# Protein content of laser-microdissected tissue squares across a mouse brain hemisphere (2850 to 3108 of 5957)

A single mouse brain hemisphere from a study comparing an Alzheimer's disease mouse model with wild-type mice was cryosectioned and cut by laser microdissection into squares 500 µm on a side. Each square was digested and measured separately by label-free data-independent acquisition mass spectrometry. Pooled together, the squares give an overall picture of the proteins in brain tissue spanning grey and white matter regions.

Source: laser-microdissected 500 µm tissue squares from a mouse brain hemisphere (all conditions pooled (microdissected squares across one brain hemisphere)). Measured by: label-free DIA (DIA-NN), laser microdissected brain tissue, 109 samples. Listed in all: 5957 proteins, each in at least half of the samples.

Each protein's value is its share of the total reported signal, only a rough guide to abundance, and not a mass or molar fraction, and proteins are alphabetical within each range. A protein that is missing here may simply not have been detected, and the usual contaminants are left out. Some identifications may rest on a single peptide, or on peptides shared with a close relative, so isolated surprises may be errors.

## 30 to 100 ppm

| symbol | description |
| --- | --- |
| 2410002F23Rik | RIKEN cDNA 2410002F23 gene |
| 2900026A02Rik | RIKEN cDNA 2900026A02 gene |
| Abcb1a | ATP-dependent translocase ABCB1 |
| Abcb8 | Mitochondrial potassium channel ATP-binding subunit |
| Abcc4 | ATP-binding cassette sub-family C member 4 |
| Abcc8 | ATP-binding cassette, sub-family C (CFTR/MRP), member 8 |
| Abcf3 | ATP-binding cassette sub-family F member 3 |
| Abhd4 | (Lyso)-N-acylphosphatidylethanolamine lipase |
| Ablim1 | Actin-binding LIM protein 1 |
| Acsl5 | Long-chain-fatty-acid--CoA ligase 5 |
| Adar | Double-stranded RNA-specific adenosine deaminase |
| Adhfe1 | Hydroxyacid-oxoacid transhydrogenase, mitochondrial |
| Agtpbp1 | Cytosolic carboxypeptidase 1 |
| Ahi1 | Jouberin |
| Ak2 | Adenylate kinase 2, mitochondrial |
| Aldh3b1 | Aldehyde dehydrogenase family 3 member B1 |
| Anapc5 | Anaphase-promoting complex subunit 5 |
| Ankrd13d | Ankyrin repeat domain-containing protein 13D |
| Ankrd29 | Ankyrin repeat domain 29 |
| Anln | Anillin |
| Ap3m1 | AP-3 complex subunit mu-1 |
| Ap3s1 | AP-3 complex subunit sigma-1 |
| Apool | MICOS complex subunit Mic27 |
| Araf | Serine/threonine-protein kinase A-Raf |
| Arf4 | ADP-ribosylation factor 4 |
| Arhgap26 | Rho GTPase-activating protein 26 |
| Arid1b | AT-rich interactive domain-containing protein 1B |
| Arl15 | ADP-ribosylation factor-like protein 15 |
| Bag4 | BAG family molecular chaperone regulator 4 |
| Carhsp1 | Calcium-regulated heat stable protein 1 |
| Cbl | E3 ubiquitin-protein ligase CBL |
| Ccar1 | Cell division cycle and apoptosis regulator protein 1 |
| Ccdc177 | Coiled-coil domain-containing protein 177 |
| Ccdc6 | Coiled-coil domain-containing protein 6 |
| Ccnb3 | G2/mitotic-specific cyclin-B3 |
| Cdkl5 | Cyclin-dependent kinase-like 5 |
| Celf4 | CUGBP Elav-like family member 4 |
| Chid1 | Chitinase domain-containing protein 1 |
| Clip3 | CAP-Gly domain-containing linker protein 3 |
| Cnn3 | Calponin-3 |
| Cntfr | Ciliary neurotrophic factor receptor subunit alpha |
| Cntn4 | Contactin-4 |
| Coq8a | Atypical kinase COQ8A, mitochondrial |
| Cpeb3 | Cytoplasmic polyadenylation element-binding protein 3 |
| Cpsf1 | Cleavage and polyadenylation specificity factor subunit 1 |
| Cpt1a | Carnitine O-palmitoyltransferase 1, liver isoform |
| Cradd | Death domain-containing protein CRADD |
| Crbn | Protein cereblon |
| Cryl1 | Lambda-crystallin homolog |
| Csnk2b | Casein kinase II subunit beta |
| Cyhr1 | Cysteine and histidine-rich protein 1 |
| Cyp2d22 | Cytochrome P450 |
| Dad1 | Dolichyl-diphosphooligosaccharide--protein glycosyltransferase subunit DAD1 |
| Dcaf8 | DDB1- and CUL4-associated factor 8 |
| Dcc | Netrin receptor DCC |
| Ddx42 | ATP-dependent RNA helicase DDX42 |
| Ddx46 | Probable ATP-dependent RNA helicase DDX46 |
| Dennd11 | DENN domain-containing protein 11 |
| Dgkb | Diacylglycerol kinase beta |
| Dmac2l | ATP synthase subunit s, mitochondrial |
| Dnaja4 | DnaJ homolog subfamily A member 4 |
| Doc2a | Double C2-like domain-containing protein alpha |
| Dock10 | Dedicator of cytokinesis protein 10 |
| Dph1 | 2-(3-amino-3-carboxypropyl)histidine synthase subunit 1 |
| Dpp9 | Dipeptidyl peptidase 9 |
| Ech1 | Delta(3,5)-Delta(2,4)-dienoyl-CoA isomerase, mitochondrial |
| Efl1 | Elongation factor-like GTPase 1 |
| Ei24 | Etoposide-induced protein 2.4 |
| Eif1ax | Eukaryotic translation initiation factor 1A, X-chromosomal |
| Eps8 | Epidermal growth factor receptor kinase substrate 8 |
| Ermp1 | Endoplasmic reticulum metallopeptidase 1 |
| Ethe1 | Persulfide dioxygenase ETHE1, mitochondrial |
| Fam177a1 | Protein FAM177A1 |
| Fdx2 | Ferredoxin-2, mitochondrial |
| Ferry3 | FERRY endosomal RAB5 effector complex subunit 3 |
| Fgfr3 | Fibroblast growth factor receptor 3 |
| Fmnl1 | Formin-like protein 1 |
| Fmr1 | Fragile X messenger ribonucleoprotein 1 |
| Gale | UDP-glucose 4-epimerase |
| Gbe1 | 1,4-alpha-glucan-branching enzyme |
| Gbf1 | Golgi-specific brefeldin A-resistance guanine nucleotide exchange factor 1 |
| Gid8 | Glucose-induced degradation protein 8 homolog |
| Gmds | GDP-mannose 4,6 dehydratase |
| Golt1b | Vesicle transport protein GOT1B |
| Gpr37l1 | G-protein coupled receptor 37-like 1 |
| Grid1 | Glutamate receptor ionotropic, delta-1 |
| Grm7 | Metabotropic glutamate receptor 7 |
| Gtf2i | General transcription factor II-I |
| Gucy1a1 | Guanylate cyclase soluble subunit alpha-1 |
| Hcfc1 | Host cell factor 1 |
| Hdac11 | Histone deacetylase 11 |
| Hdlbp | Vigilin |
| Hexa | Beta-hexosaminidase subunit alpha |
| Hint3 | Adenosine 5'-monophosphoramidase HINT3 |
| Hnrnpul1 | Heterogeneous nuclear ribonucleoprotein U-like protein 1 |
| Homer2 | Homer protein homolog 2 |
| Hsd17b8 | (3R)-3-hydroxyacyl-CoA dehydrogenase |
| Hspb1 | Heat shock protein beta-1 |
| Hypk | Huntingtin-interacting protein K |
| Inpp5f | Phosphatidylinositide phosphatase SAC2 |
| Insr | Insulin receptor |
| Isca2 | Iron-sulfur cluster assembly 2 homolog, mitochondrial |
| Ist1 | IST1 homolog |
| Itga6 | Integrin alpha-6 |
| Itpr3 | Inositol 1,4,5-trisphosphate-gated calcium channel ITPR3 |
| Kctd8 | BTB/POZ domain-containing protein KCTD8 |
| Khdrbs3 | KH domain-containing, RNA-binding, signal transduction-associated protein 3 |
| Kif13b | Kinesin family member 13B |
| Klhl11 | Kelch-like protein 11 |
| Klhl22 | Kelch-like protein 22 |
| Lmtk3 | Serine/threonine-protein kinase LMTK3 |
| Lpcat1 | Lysophosphatidylcholine acyltransferase 1 |
| Lpcat3 | Lysophospholipid acyltransferase 5 |
| Lrch1 | Leucine-rich repeat and calponin homology domain-containing protein 1 |
| Lrfn2 | Leucine-rich repeat and fibronectin type-III domain-containing protein 2 |
| Lrrc73 | Gm88 protein |
| Lrrtm1 | Leucine-rich repeat transmembrane neuronal protein 1 |
| Lrrtm4 | Leucine-rich repeat transmembrane neuronal protein 4 |
| Lsm8 | U6 snRNA-associated Sm-like protein LSm8 |
| Luc7l | Putative RNA-binding protein Luc7-like 1 |
| Luc7l2 | Putative RNA-binding protein Luc7-like 2 |
| Luc7l3 | Luc7-like protein 3 |
| Lyrm7 | Complex III assembly factor LYRM7 |
| Lysmd2 | LysM and putative peptidoglycan-binding domain-containing protein 2 |
| Lzic | Protein LZIC |
| Lztfl1 | Leucine zipper transcription factor-like protein 1 |
| Lzts1 | Leucine zipper putative tumor suppressor 1 |
| Magi2 | Membrane-associated guanylate kinase, WW and PDZ domain-containing protein 2 |
| Magi3 | Membrane-associated guanylate kinase, WW and PDZ domain-containing protein 3 |
| Man2a2 | Alpha-mannosidase 2x |
| Map4k4 | Mitogen-activated protein kinase kinase kinase kinase 4 |
| Mark3 | MAP/microtubule affinity-regulating kinase 3 |
| Mars2 | Methionine--tRNA ligase, mitochondrial |
| Mettl7a1 | Methyltransferase-like 7A1 |
| Mmab | Corrinoid adenosyltransferase MMAB |
| Mobp | Myelin-associated oligodendrocyte basic protein |
| Mprip | Myosin phosphatase Rho-interacting protein |
| Mrpl23 | Large ribosomal subunit protein uL23m |
| Mrpl38 | Large ribosomal subunit protein mL38 |
| Mrpl47 | Large ribosomal subunit protein uL29m |
| Mrps23 | Small ribosomal subunit protein mS23 |
| Msto1 | Protein misato homolog 1 |
| Mtif2 | Translation initiation factor IF-2, mitochondrial |
| Myo1c | Unconventional myosin-Ic |
| Nbas | Neuroblastoma-amplified sequence |
| Ncln | BOS complex subunit NCLN |
| Ndufaf4 | NADH dehydrogenase [ubiquinone] 1 alpha subcomplex assembly factor 4 |
| Nipsnap3b | Protein NipSnap homolog 3B |
| Nova1 | RNA-binding protein Nova-1 |
| Nrdc | Nardilysin |
| Nrip2 | Nuclear receptor-interacting protein 2 |
| Ntng1 | Netrin-G1 |
| Nudcd1 | NudC domain-containing protein 1 |
| Nup43 | Nucleoporin Nup43 |
| Ociad1 | OCIA domain-containing protein 1 |
| Pabpn1 | Polyadenylate-binding protein 2 |
| Parl | Presenilin-associated rhomboid-like protein, mitochondrial |
| Pcdhga8 | Protocadherin gamma A8 |
| Pcp4l1 | Purkinje cell protein 4-like protein 1 |
| Pdpk1 | 3-phosphoinositide-dependent protein kinase 1 |
| Pds5a | Sister chromatid cohesion protein PDS5 homolog A |
| Pdzd8 | PDZ domain-containing protein 8 |
| Pex14 | Peroxisomal membrane protein PEX14 |
| Pfas | Phosphoribosylformylglycinamidine synthase |
| Pigs | GPI-anchor transamidase component PIGS |
| Plgrkt | Plasminogen receptor (KT) |
| Pllp | Plasmolipin |
| Plppr4 | Phospholipid phosphatase-related protein type 4 |
| Pls1 | Plastin-1 |
| Plxna2 | Plexin-A2 |
| Polr2m | DNA-directed RNA polymerase II subunit GRINL1A |
| Ppm1l | Protein phosphatase 1L |
| Prpf19 | Pre-mRNA-processing factor 19 |
| Prrc2a | Protein PRRC2A |
| Ptpn23 | Tyrosine-protein phosphatase non-receptor type 23 |
| Ptprj | Receptor-type tyrosine-protein phosphatase eta |
| Ptprn | Receptor-type tyrosine-protein phosphatase-like N |
| Purb | Transcriptional regulator protein Pur-beta |
| Pycr2 | Pyrroline-5-carboxylate reductase 2 |
| Rabif | Guanine nucleotide exchange factor MSS4 |
| Rbbp5 | Retinoblastoma-binding protein 5 |
| Rcc2 | Protein RCC2 |
| Rdh14 | Retinol dehydrogenase 14 |
| Reep1 | Receptor expression-enhancing protein 1 |
| Reps2 | RalBP1-associated Eps domain-containing protein 2 |
| Rexo2 | Oligoribonuclease, mitochondrial |
| Rgs20 | Regulator of G-protein signaling 20 |
| Ripor1 | Rho family-interacting cell polarization regulator 1 |
| Rmdn1 | Regulator of microtubule dynamics protein 1 |
| Rnf214 | RING finger protein 214 |
| Rnps1 | RNA-binding protein with serine-rich domain 1 |
| Rp2 | Protein XRP2 |
| Rpl26 | Large ribosomal subunit protein uL24 |
| Rps11 | Small ribosomal subunit protein uS17 |
| RtcA | RNA 3'-terminal phosphate cyclase |
| Rwdd1 | RWD domain-containing protein 1 |
| Sart3 | Spliceosome associated factor 3, U4/U6 recycling protein |
| Sec23ip | SEC23-interacting protein |
| Selenoo | Protein adenylyltransferase SelO, mitochondrial |
| Sf3b4 | Splicing factor 3B subunit 4 |
| Sf3b6 | Splicing factor 3B subunit 6 |
| Sgsm1 | Small G protein signaling modulator 1 |
| Shisa7 | Protein shisa-7 |
| Skic3 | Superkiller complex protein 3 |
| Slc35b1 | Solute carrier family 35 member B1 |
| Slc6a7 | Sodium-dependent proline transporter |
| Slmap | Sarcolemmal membrane-associated protein |
| Smarca5 | SWI/SNF-related matrix-associated actin-dependent regulator of chromatin subfamily A member 5 |
| Snap29 | Synaptosomal-associated protein 29 |
| Sncg | Gamma-synuclein |
| Snrpa1 | U2 small nuclear ribonucleoprotein A' |
| Snrpg | Small nuclear ribonucleoprotein G |
| Sntb2 | Beta-2-syntrophin |
| Snx30 | Sorting nexin-30 |
| Son | Protein SON |
| Sorl1 | Sortilin-related receptor |
| Specc1 | Cytospin-B |
| Spred1 | Sprouty-related, EVH1 domain-containing protein 1 |
| Spryd4 | SPRY domain-containing protein 4 |
| Srsf11 | Serine and arginine-rich-splicing factor 11 |
| Stau1 | Double-stranded RNA-binding protein Staufen homolog 1 |
| Stum | Protein stum homolog |
| Sugp2 | SURP and G-patch domain-containing protein 2 |
| Supt16h | FACT complex subunit SPT16 |
| Synrg | Synergin gamma |
| Tbrg4 | FAST kinase domain-containing protein 4 |
| Tcea1 | Transcription elongation factor A protein 1 |
| Tenm4 | Teneurin-4 |
| Thnsl2 | Threonine synthase-like 2 |
| Tiam1 | Rho guanine nucleotide exchange factor TIAM1 |
| Timm17b | Mitochondrial import inner membrane translocase subunit Tim17-B |
| Timm8a1 | Mitochondrial import inner membrane translocase subunit Tim8 A |
| Tmem41a | Transmembrane protein 41A |
| Tnc | Tenascin |
| Tnpo1 | Transportin-1 |
| Tomm40l | Mitochondrial import receptor subunit TOM40B |
| Trappc12 | Trafficking protein particle complex subunit 12 |
| Trappc6b | Trafficking protein particle complex subunit 6B |
| Tsr2 | Pre-rRNA-processing protein TSR2 homolog |
| Ttc3 | E3 ubiquitin-protein ligase TTC3 |
| Tyro3 | Tyrosine-protein kinase receptor TYRO3 |
| Ubac1 | Ubiquitin-associated domain-containing protein 1 |
| Ube3c | Ubiquitin-protein ligase E3C |
| Ubr1 | E3 ubiquitin-protein ligase UBR1 |
| Ufc1 | Ubiquitin-fold modifier-conjugating enzyme 1 |
| Vamp3 | Vesicle-associated membrane protein 3 |
| Vma21 | Vacuolar ATPase assembly integral membrane protein Vma21 |
| Vps13d | Vacuolar protein sorting 13D |
| Vps36 | Vacuolar protein-sorting-associated protein 36 |
| Vps39 | Vam6/Vps39-like protein |
| Vps8 | Vacuolar protein sorting-associated protein 8 homolog |
| Vti1a | Vesicle transport through interaction with t-SNAREs homolog 1A |
| Wdr26 | WD repeat-containing protein 26 |
| Wdr45 | WD repeat domain phosphoinositide-interacting protein 4 |
| Wdr54 | WD repeat-containing protein 54 |
| Zc3h15 | Zinc finger CCCH domain-containing protein 15 |
| Znf207 | BUB3-interacting and GLEBS motif-containing protein ZNF207 |
| Znrd2 | Protein ZNRD2 |
| Zyg11b | Protein zyg-11 homolog B |